Zea mays MMDHI, Malate dehydrogenase

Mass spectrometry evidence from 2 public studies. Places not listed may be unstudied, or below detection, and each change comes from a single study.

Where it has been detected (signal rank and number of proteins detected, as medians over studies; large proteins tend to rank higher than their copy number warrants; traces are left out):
* embryo | no. 280 of 1700 (1 study)
* leaf (Zea mays with Bipolaris maydis) | no. 200 of 680 (1 study)
* callus | no. 420 of 1400 (1 study)